Title: ISS1 (Aromatic aminotransferase ISS1), Arabidopsis thaliana

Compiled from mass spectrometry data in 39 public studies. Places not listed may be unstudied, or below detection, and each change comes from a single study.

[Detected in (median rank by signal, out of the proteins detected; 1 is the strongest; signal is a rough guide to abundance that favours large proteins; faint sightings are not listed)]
  root | no. 1000 of 5700 (6 studies, 610 to 1500)
  leaf epidermis | no. 980 of 3700 (1 study)
  cell suspension culture | no. 1200 of 4800 (1 study)
  leaf epidermis (Arabidopsis thaliana with Fusarium graminearum) | no. 1100 of 3600 (1 study)
  seedling | no. 1700 of 4500 (14 studies, middle half 1300 to 1900)
  seedling (Arabidopsis thaliana with Actinacidiphila cocklensis) | no. 1300 of 2400 (1 study)
  whole plant | no. 1900 of 4600 (5 studies, 840 to 5500)
  rosette | no. 1700 of 3800 (3 studies, 1400 to 2900)
  seedling (Arabidopsis thaliana with Actinacidiphila bryophytorum) | no. 1400 of 2400 (1 study)
  leaf | no. 1600 of 3000 (4 studies, 1200 to 2500)
  shoot | no. 2100 of 4400 (5 studies, 850 to 4100)
  dry seed | no. 1900 of 2800 (1 study)
  seed | no. 3100 of 7800 (1 study)

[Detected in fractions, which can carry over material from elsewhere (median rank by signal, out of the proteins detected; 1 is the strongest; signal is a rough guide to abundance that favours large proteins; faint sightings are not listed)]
  hypocotyl, cytosol | no. 360 of 2900 (1 study)
  leaf, membranes | no. 400 of 1500 (1 study)
  cell suspension culture, soluble fraction | no. 960 of 6000 (1 study)
  seed, polysomes | no. 1300 of 5300 (1 study)

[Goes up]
  var1-1 mutant vs wild type, under cold stress at 12 °C, in whole Arabidopsis thaliana plants: 2.4× (n=3)
  carbon starvation vs control with carbon, in atg5 knockout, in Arabidopsis thaliana plants: 1.8× (n=4)
  carbon starvation vs control with carbon, in atg7 knockout, in Arabidopsis thaliana plants: 1.8× (n=4)
  carbon starvation vs control with carbon, in atg8 nine-gene mutant, in Arabidopsis thaliana plants: 2× (n=4)

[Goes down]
  Cvi-0 vs Col-0, imbibed seeds, polysomal fraction, in seeds of Arabidopsis thaliana accession Cvi-0 vs seeds of Arabidopsis thaliana accession Col-0: 3.3× (n=3)